== Trypsin surface shaving versus buffer control in live Helicobacter pylori J99, 10 minutes (rows 1–121 of 485) ==

Live H. pylori J99 cells were incubated for 10 minutes with trypsin or with the protease's buffer alone, and the cell-free supernatants were compared. Trypsin cuts surface-exposed protein segments from intact bacteria, so proteins enriched in the treated supernatant are candidates for surface exposure. Proteins released by lysis of a few cells form a background present in both conditions.

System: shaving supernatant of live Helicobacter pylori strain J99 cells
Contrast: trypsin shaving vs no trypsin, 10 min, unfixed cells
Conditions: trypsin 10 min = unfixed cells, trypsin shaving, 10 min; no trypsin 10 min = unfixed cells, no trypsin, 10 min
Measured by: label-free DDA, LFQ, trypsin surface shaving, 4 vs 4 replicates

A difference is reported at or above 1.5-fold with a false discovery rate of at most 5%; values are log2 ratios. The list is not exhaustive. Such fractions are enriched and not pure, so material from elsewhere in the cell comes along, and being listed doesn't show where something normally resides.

Of 828 proteins tested, 284 were higher and 201 lower in “trypsin 10 min” than in “no trypsin 10 min”.

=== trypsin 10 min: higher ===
{"Gene": "ftsH", "Protein": "ATP-dependent zinc metalloprotease FtsH", "Log2 fold change": "+9.0", "Consistent replicates": "4/4"}
{"Gene": "tonB", "Protein": "Protein TonB", "Log2 fold change": "+8.7", "Consistent replicates": "4/4"}
{"Gene": "jhp_0552", "Protein": "Putative", "Log2 fold change": "+8.1", "Consistent replicates": "4/4"}
{"Gene": "exbD", "Protein": "Biopolymer transport protein ExbD", "Log2 fold change": "+7.0", "Consistent replicates": "4/4"}
{"Gene": "jhp_0075", "Protein": "Methyl-accepting chemotaxis protein (MCP)", "Log2 fold change": "+6.5", "Consistent replicates": "4/4"}
{"Gene": "jhp_0173", "Protein": "Putative", "Log2 fold change": "+6.5", "Consistent replicates": "4/4"}
{"Gene": "jhp_0776", "Protein": "Putative", "Log2 fold change": "+6.5", "Consistent replicates": "4/4"}
{"Gene": "jhp_0444", "Protein": "Neuraminyllactose-binding hemagglutinin", "Log2 fold change": "+6.4", "Consistent replicates": "4/4"}
{"Gene": "rlpA", "Protein": "Endolytic peptidoglycan transglycosylase RlpA", "Log2 fold change": "+6.2", "Consistent replicates": "4/4"}
{"Gene": "jhp_0418", "Protein": "Putative", "Log2 fold change": "+6.2", "Consistent replicates": "4/4"}
{"Gene": "jhp_0320", "Protein": "Putative", "Log2 fold change": "+5.9", "Consistent replicates": "4/4"}
{"Gene": "jhp_1054", "Protein": "Outer membrane protein", "Log2 fold change": "+5.8", "Consistent replicates": "4/4"}
{"Gene": "orf13/14", "Protein": "Cag island protein", "Log2 fold change": "+5.8", "Consistent replicates": "4/4"}
{"Gene": "babB", "Protein": "Outer membrane protein-adhesin", "Log2 fold change": "+5.7", "Consistent replicates": "4/4"}
{"Gene": "jhp_0718", "Protein": "Putative", "Log2 fold change": "+5.5", "Consistent replicates": "4/4"}
{"Gene": "ffh", "Protein": "Signal recognition particle protein", "Log2 fold change": "+5.2", "Consistent replicates": "4/4"}
{"Gene": "accD", "Protein": "Acetyl-coenzyme A carboxylase carboxyl transferase subunit beta", "Log2 fold change": "+5.1", "Consistent replicates": "4/4"}
{"Gene": "rplS", "Protein": "Large ribosomal subunit protein bL19", "Log2 fold change": "+5.0", "Consistent replicates": "4/4"}
{"Gene": "cagE", "Protein": "Type IV secretion system protein CagE", "Log2 fold change": "+5.0", "Consistent replicates": "4/4"}
{"Gene": "jhp_1350", "Protein": "Penicillin-binding protein activator LpoB", "Log2 fold change": "+4.8", "Consistent replicates": "4/4"}
{"Gene": "ftsA", "Protein": "Cell division protein FtsA", "Log2 fold change": "+4.7", "Consistent replicates": "4/4"}
{"Gene": "jhp_0502", "Protein": "Putative", "Log2 fold change": "+4.6", "Consistent replicates": "4/4"}
{"Gene": "secA", "Protein": "Protein translocase subunit SecA", "Log2 fold change": "+4.6", "Consistent replicates": "4/4"}
{"Gene": "jhp_1103", "Protein": "Outer membrane function", "Log2 fold change": "+4.5", "Consistent replicates": "4/4"}
{"Gene": "jhp_0543", "Protein": "Putative", "Log2 fold change": "+4.5", "Consistent replicates": "4/4"}
{"Gene": "babA", "Protein": "Outer membrane protein-adhesin", "Log2 fold change": "+4.4", "Consistent replicates": "4/4"}
{"Gene": "pflA", "Protein": "FLAGELLAR FUNCTIONAL PROTEIN", "Log2 fold change": "+4.4", "Consistent replicates": "4/4"}
{"Gene": "jhp_0534", "Protein": "Putative", "Log2 fold change": "+4.3", "Consistent replicates": "4/4"}
{"Gene": "jhp_1008", "Protein": "Outer membrane protein", "Log2 fold change": "+4.3", "Consistent replicates": "4/4"}
{"Gene": "jhp_0975", "Protein": "Putative", "Log2 fold change": "+4.1", "Consistent replicates": "4/4"}
{"Gene": "jhp_0126", "Protein": "Putative", "Log2 fold change": "+4.1", "Consistent replicates": "4/4"}
{"Gene": "jhp_0095", "Protein": "Methyl-accepting chemotaxis protein (MCP)", "Log2 fold change": "+4.1", "Consistent replicates": "4/4"}
{"Gene": "hom", "Protein": "Homoserine dehydrogenase", "Log2 fold change": "+4.1", "Consistent replicates": "4/4"}
{"Gene": "atpC", "Protein": "ATP synthase epsilon chain", "Log2 fold change": "+4.1", "Consistent replicates": "4/4"}
{"Gene": "deaD", "Protein": "DEAD-box ATP-dependent RNA helicase RhpA", "Log2 fold change": "+4.1", "Consistent replicates": "4/4"}
{"Gene": "jhp_1346", "Protein": "Outer membrane protein", "Log2 fold change": "+4.1", "Consistent replicates": "4/4"}
{"Gene": "infB", "Protein": "Translation initiation factor IF-2", "Log2 fold change": "+4.0", "Consistent replicates": "4/4"}
{"Gene": "rplP", "Protein": "Large ribosomal subunit protein uL16", "Log2 fold change": "+3.9", "Consistent replicates": "4/4"}
{"Gene": "orf8", "Protein": "Cag island protein", "Log2 fold change": "+3.9", "Consistent replicates": "4/4"}
{"Gene": "jhp_1356", "Protein": "Putative", "Log2 fold change": "+3.8", "Consistent replicates": "4/4"}

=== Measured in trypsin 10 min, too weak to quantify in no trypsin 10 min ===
{"Gene": "secD", "Protein": "Protein translocase subunit SecD", "Replicates detected": "4/4"}
{"Gene": "jhp_0501", "Protein": "Putative", "Replicates detected": "4/4"}
{"Gene": "jhp_0233", "Protein": "Putative", "Replicates detected": "4/4"}
{"Gene": "jhp_0530", "Protein": "Putative", "Replicates detected": "4/4"}
{"Gene": "ftsK", "Protein": "DNA translocase FtsK", "Replicates detected": "4/4"}
{"Gene": "feoB", "Protein": "Fe(2+) transporter FeoB", "Replicates detected": "4/4"}
{"Gene": "secG", "Protein": "Protein-export membrane protein SecG", "Replicates detected": "4/4"}
{"Gene": "motB", "Protein": "Motility protein B", "Replicates detected": "4/4"}
{"Gene": "pgbB", "Protein": "Plasminogen-binding protein PgbB", "Replicates detected": "4/4"}
{"Gene": "fliL", "Protein": "Flagellar protein FliL", "Replicates detected": "4/4"}
{"Gene": "jhp_1022", "Protein": "Outer membrane protein", "Replicates detected": "4/4"}
{"Gene": "jhp_0772", "Protein": "Putative", "Replicates detected": "4/4"}
{"Gene": "tonB_1", "Protein": "SIDEROPHORE-MEDIATED IRON TRANSPORT PROTEIN", "Replicates detected": "4/4"}
{"Gene": "orf17", "Protein": "Cag island protein", "Replicates detected": "4/4"}
{"Gene": "jhp_1383", "Protein": "Putative", "Replicates detected": "4/4"}
{"Gene": "jhp_1276", "Protein": "Putative", "Replicates detected": "4/4"}
{"Gene": "tatB", "Protein": "Sec-independent protein translocase protein TatB", "Replicates detected": "4/4"}
{"Gene": "jhp_0369", "Protein": "Putative", "Replicates detected": "4/4"}
{"Gene": "jhp_1339", "Protein": "Putative biopolymer transport protein ExbD-like 2", "Replicates detected": "4/4"}
{"Gene": "jhp_0136", "Protein": "Putative", "Replicates detected": "4/4"}
{"Gene": "fixP", "Protein": "Cytochrome c oxidase subunit III", "Replicates detected": "4/4"}
{"Gene": "jhp_0200", "Protein": "Transporter", "Replicates detected": "4/4"}
{"Gene": "orf18", "Protein": "Cag island protein", "Replicates detected": "4/4"}
{"Gene": "jhp_1372", "Protein": "Putative", "Replicates detected": "4/4"}
{"Gene": "jhp_0520", "Protein": "Putative", "Replicates detected": "4/4"}
{"Gene": "jhp_0687", "Protein": "Putative", "Replicates detected": "4/4"}
{"Gene": "jhp_0091", "Protein": "Methyl-accepting chemotaxis protein (MCP)", "Replicates detected": "4/4"}
{"Gene": "murF", "Protein": "D-ALANYL-D-ALANINE-ADDING ENZYME", "Replicates detected": "4/4"}
{"Gene": "copA", "Protein": "Copper-transporting ATPase", "Replicates detected": "4/4"}
{"Gene": "vdlC", "Protein": "Probable short-chain type dehydrogenase/reductase VdlC", "Replicates detected": "4/4"}
{"Gene": "jhp_1057", "Protein": "Putative biopolymer transport protein ExbD-like 1", "Replicates detected": "4/4"}
{"Gene": "jhp_0385", "Protein": "Putative", "Replicates detected": "4/4"}
{"Gene": "jhp_0269", "Protein": "Putative", "Replicates detected": "4/4"}
{"Gene": "flhA", "Protein": "Flagellar biosynthesis protein FlhA", "Replicates detected": "4/4"}
{"Gene": "jhp_1171", "Protein": "Putative", "Replicates detected": "4/4"}
{"Gene": "comB1", "Protein": "DNA transformation competancy", "Replicates detected": "4/4"}
{"Gene": "mutS2", "Protein": "Endonuclease MutS2", "Replicates detected": "4/4"}
{"Gene": "ftsH_1", "Protein": "ATP-DEPENDENT ZINC METALLOPEPTIDASE", "Replicates detected": "4/4"}
{"Gene": "jhp_0653", "Protein": "Abc transporter, ATP-binding protein", "Replicates detected": "4/4"}
{"Gene": "jhp_1455", "Protein": "Putative", "Replicates detected": "4/4"}
{"Gene": "jhp_0563", "Protein": "Lipopolysaccharide biosynthesis protein", "Replicates detected": "4/4"}

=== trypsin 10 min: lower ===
{"Symbol": "rpmG", "Description": "Large ribosomal subunit protein bL33", "Log2 fold change": -4.7, "Consistent replicates": "2/2"}
{"Symbol": "mfd", "Description": "Transcription-repair-coupling factor", "Log2 fold change": -3.9, "Consistent replicates": "2/2"}
{"Symbol": "ybgC", "Description": "Acyl-CoA thioesterase YbgC", "Log2 fold change": -3.0, "Consistent replicates": "2/2"}
{"Symbol": "jhp_0350", "Description": "Putative", "Log2 fold change": -2.0, "Consistent replicates": "4/4"}
{"Symbol": "jhp_0590", "Description": "LYTIC MUREIN TRANSGLYCOSYLASE", "Log2 fold change": -2.0, "Consistent replicates": "4/4"}
{"Symbol": "rpsZ", "Description": "Small ribosomal subunit protein uS14", "Log2 fold change": -1.9, "Consistent replicates": "2/2"}
{"Symbol": "fabZ", "Description": "3-hydroxyacyl-[acyl-carrier-protein] dehydratase FabZ", "Log2 fold change": -1.9, "Consistent replicates": "4/4"}
{"Symbol": "rsmI", "Description": "Ribosomal RNA small subunit methyltransferase I", "Log2 fold change": -1.8, "Consistent replicates": "4/4"}
{"Symbol": "jhp_0557", "Description": "Putative", "Log2 fold change": -1.7, "Consistent replicates": "4/4"}
{"Symbol": "jhp_0118", "Description": "Putative", "Log2 fold change": -1.7, "Consistent replicates": "4/4"}
{"Symbol": "jhp_0966", "Description": "Putative", "Log2 fold change": -1.6, "Consistent replicates": "4/4"}
{"Symbol": "jhp_0420", "Description": "Putative", "Log2 fold change": -1.6, "Consistent replicates": "4/4"}
{"Symbol": "jhp_0858", "Description": "Probable tautomerase jhp_0858", "Log2 fold change": -1.5, "Consistent replicates": "4/4"}
{"Symbol": "argS", "Description": "Arginine--tRNA ligase", "Log2 fold change": -1.5, "Consistent replicates": "4/4"}
{"Symbol": "jhp_0457", "Description": "Putative", "Log2 fold change": -1.5, "Consistent replicates": "4/4"}
{"Symbol": "jhp_0648", "Description": "Putative", "Log2 fold change": -1.4, "Consistent replicates": "4/4"}
{"Symbol": "zwf", "Description": "Glucose-6-phosphate 1-dehydrogenase", "Log2 fold change": -1.3, "Consistent replicates": "4/4"}
{"Symbol": "jhp_0602", "Description": "PROCESSING PROTEASE", "Log2 fold change": -1.3, "Consistent replicates": "4/4"}
{"Symbol": "vdlD", "Description": "Protein VdlD", "Log2 fold change": -1.3, "Consistent replicates": "4/4"}
{"Symbol": "folB", "Description": "DIHYDRONEOPTERIN ALDOLASE", "Log2 fold change": -1.3, "Consistent replicates": "3/3"}
{"Symbol": "jhp_1161", "Description": "Nucleoside triphosphate pyrophosphatase", "Log2 fold change": -1.3, "Consistent replicates": "4/4"}
{"Symbol": "ppiA", "Description": "Peptidyl-prolyl cis-trans isomerase", "Log2 fold change": -1.3, "Consistent replicates": "4/4"}
{"Symbol": "pyrC", "Description": "Dihydroorotase", "Log2 fold change": -1.3, "Consistent replicates": "4/4"}
{"Symbol": "hcpE", "Description": "Putative beta-lactamase HcpE", "Log2 fold change": -1.3, "Consistent replicates": "4/4"}
{"Symbol": "jhp_1148", "Description": "Cytochrome c-553", "Log2 fold change": -1.3, "Consistent replicates": "4/4"}
{"Symbol": "orf1", "Description": "Putative", "Log2 fold change": -1.3, "Consistent replicates": "4/4"}
{"Symbol": "hemG", "Description": "peptide chain release factor N(5)-glutamine methyltransferase", "Log2 fold change": -1.3, "Consistent replicates": "3/3"}
{"Symbol": "jhp_0766", "Description": "Putative", "Log2 fold change": -1.2, "Consistent replicates": "4/4"}
{"Symbol": "jhp_1370", "Description": "Flagella basal body P-ring formation protein FlgA", "Log2 fold change": -1.2, "Consistent replicates": "4/4"}
{"Symbol": "ispB", "Description": "OCTAPRENYL-DIPHOSPHATE SYNTHASE", "Log2 fold change": -1.2, "Consistent replicates": "4/4"}
{"Symbol": "jhp_0657", "Description": "Putative", "Log2 fold change": -1.2, "Consistent replicates": "4/4"}
{"Symbol": "luxS", "Description": "S-ribosylhomocysteine lyase", "Log2 fold change": -1.2, "Consistent replicates": "4/4"}
{"Symbol": "trpD", "Description": "Anthranilate phosphoribosyltransferase", "Log2 fold change": -1.2, "Consistent replicates": "4/4"}
{"Symbol": "dps", "Description": "DNA protection during starvation protein", "Log2 fold change": -1.2, "Consistent replicates": "4/4"}
{"Symbol": "jhp_1112", "Description": "carbonic anhydrase", "Log2 fold change": -1.2, "Consistent replicates": "4/4"}
{"Symbol": "thrC", "Description": "Threonine synthase", "Log2 fold change": -1.2, "Consistent replicates": "4/4"}
{"Symbol": "pgl", "Description": "6-phosphogluconolactonase", "Log2 fold change": -1.2, "Consistent replicates": "4/4"}
{"Symbol": "bioA", "Description": "Adenosylmethionine-8-amino-7-oxononanoate aminotransferase", "Log2 fold change": -1.2, "Consistent replicates": "3/3"}
{"Symbol": "nnr", "Description": "Bifunctional NAD(P)H-hydrate repair enzyme Nnr", "Log2 fold change": -1.1, "Consistent replicates": "4/4"}
{"Symbol": "jhp_0546", "Description": "Methyl-accepting chemotaxis protein (MCP)", "Log2 fold change": -1.1, "Consistent replicates": "4/4"}

Outer membrane proteins and adhesins (BabA, BabB, jhp_1054, the hemagglutinin jhp_0444) rise strongly alongside the TonB–ExbD energy-transducing system and the Cag secretion component CagE. Inner-membrane and cytoplasmic proteins such as FtsH, SecA, Ffh, FtsA and ribosomal bL19 also increase, which suggests that trypsin partly reaches damaged cells. Soluble cytoplasmic enzymes such as FabZ and dihydroorotase change only modestly downward.